SAFB Scaffold attachment factor B in Chlorocebus sabaeus [A0A0D9RC52]

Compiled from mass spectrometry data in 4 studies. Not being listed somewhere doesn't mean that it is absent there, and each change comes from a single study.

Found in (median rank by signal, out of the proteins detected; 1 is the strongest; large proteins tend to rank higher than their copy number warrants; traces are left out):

- Vero E6 cells (Chlorocebus sabaeus with Severe acute respiratory syndrome coronavirus 2)  no. 520 of 4400 (3 studies, 60 to 2100)
- Vero E6 cells  no. 1000 of 5100 (2 studies, 110 to 1900)
- COS-7 cells  no. 1400 of 7900 (1 study)